## CELE_Y32F6A.5 Retinoid-inducible serine carboxypeptidase in Caenorhabditis elegans

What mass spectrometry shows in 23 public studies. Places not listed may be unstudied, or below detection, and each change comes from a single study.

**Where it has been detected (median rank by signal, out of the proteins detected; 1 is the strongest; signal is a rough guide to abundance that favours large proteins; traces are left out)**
- adult worm: rank 340 of 1900 (1 study)
- whole body: rank 850 of 5100 (5 studies, 670 to 1800)
- intestine: rank 700 of 2100 (1 study)
- young adult: rank 1200 of 5200 (2 studies, 1000 to 1500)
- whole animal: rank 1200 of 4700 (4 studies, 1100 to 1300)
- larva: rank 1100 of 3300 (1 study)
- embryo: rank 1100 of 1900 (1 study)
- whole organism: rank 1700 of 4100 (6 studies, 1000 to 2200)
- gonad: rank 1400 of 2700 (1 study)
- dauer larva: rank 1600 of 3100 (1 study)

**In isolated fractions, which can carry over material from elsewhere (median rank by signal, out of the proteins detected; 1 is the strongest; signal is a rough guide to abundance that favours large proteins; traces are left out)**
- whole-animal lysate, soluble fraction: rank 960 of 4000 (1 study)

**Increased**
- single whole adult Caenorhabditis elegans worms; adult day 10 vs adult day 1: 9.5× (n=10)
- single whole adult Caenorhabditis elegans worms; adult day 5 vs adult day 1: 6.2× (n=11)
- whole daf-2(e1370) mutant Caenorhabditis elegans larvae; L3 larvae (exiting dauer) vs dauer larvae: 2.8× (n=3)
- insoluble protein aggregates from Caenorhabditis elegans; day 6 vs day 0, wild type: 5.6× (n=3)
- insoluble fraction of lysate from non-synchronized hsp-17 deletion Caenorhabditis elegans heated at 37 °C; added Sip1 vs no added chaperone: 4.8× (n=4)
- whole adult C. elegans worms; day 5 vs day 1 of adulthood, wild type: 2.2× (n=4)
- young adult Caenorhabditis elegans worms; vhl-1(ok161) mutant vs wild type: 1.7× (n=3)
- whole wild-type Caenorhabditis elegans worms grown on E. coli; metformin (100 mM) vs untreated, in wild-type worms: 1.8× (n=3)

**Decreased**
- single whole aged Caenorhabditis elegans worms; mobility class C vs mobility class A: 1.7× (n=10)
- single whole aged Caenorhabditis elegans worms; mobility class C vs mobility class B: 1.6× (n=10)
- whole 4-day-old adult Caenorhabditis elegans EG1285 unc-47p::GFP GABAergic reporter worms; 200 µg/mL silica nanoparticles vs water mock control: 1.7× (n=6)

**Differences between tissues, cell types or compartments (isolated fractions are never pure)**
- Caenorhabditis elegans; gonad vs intestine, single-worm tissue: 9.1× lower (n=6)
- Caenorhabditis elegans; gonad vs intestine, tissue pooled from five worms: 7.9× lower (n=4)
- Caenorhabditis elegans; gonad vs intestine: 6.9× lower (n=3)